**ITIH6 (Inter-alpha-trypsin inhibitor heavy chain H6) in Homo sapiens**

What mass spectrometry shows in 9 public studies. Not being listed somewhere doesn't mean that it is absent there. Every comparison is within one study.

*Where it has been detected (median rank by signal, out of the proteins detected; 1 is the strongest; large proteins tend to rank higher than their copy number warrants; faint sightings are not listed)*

- cartilage [#140 of 620 (1 study)]
- articular chondrocytes [#600 of 7200 (1 study)]
- articular cartilage [#230 of 630 (3 studies, 210 to 460)]
- inner annulus fibrosus [#370 of 970 (1 study)]
- nucleus pulposus [#410 of 830 (1 study)]
- outer annulus fibrosus [#620 of 1500 (1 study)]
- NP/inner annulus fibrosus [#580 of 990 (1 study)]
- cartilage chondrocytes [#1200 of 3100 (1 study)]
- MO3.13 cells [#860 of 1300 (1 study)]

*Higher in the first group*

- palbociclib alone (enlarged) vs palbociclib plus Torin1 for 6 days — human RPE1 cells arrested in G1 with palbociclib — 1.9x (n=3)

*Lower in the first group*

- high-grade (degraded) vs low-grade (intact) cartilage from the same patients — chondrocytes freshly isolated from knee cartilage of people with osteoarthritis — 1.5x (n=68)